# Danio rerio non-specific serine/threonine protein kinase (pak4)

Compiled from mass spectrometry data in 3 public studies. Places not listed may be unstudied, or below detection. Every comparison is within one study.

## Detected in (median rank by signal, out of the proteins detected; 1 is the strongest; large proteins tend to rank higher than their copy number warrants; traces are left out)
- larval trunk | no. 1800 of 5700 (1 study)
- PAC2 cells | no. 3800 of 6400 (1 study)
- liver | no. 3600 of 5200 (1 study)